== PA0840, Probable oxidoreductase in Pseudomonas aeruginosa ==

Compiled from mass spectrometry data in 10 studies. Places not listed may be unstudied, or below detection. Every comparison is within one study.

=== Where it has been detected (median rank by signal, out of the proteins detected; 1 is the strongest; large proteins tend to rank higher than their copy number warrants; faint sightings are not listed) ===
cultured cells (Pseudomonas aeruginosa with Pseudomonas phage WCHPA-P1) | #1000 of 3400 (1 study)
cultured cells | #1200 of 3100 (8 studies, middle half 1100 to 1300)
cultured cells (Pseudomonas aeruginosa with Pseudomonas phage phiKZ) | #1400 of 3000 (2 studies, 1200 to 1700)

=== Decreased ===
piperacillin (4 h) vs untreated 4 h control [Pseudomonas aeruginosa clinical isolate LESB58 grown in cation-adjusted Mueller-Hinton broth]: 1.5-fold (n=4)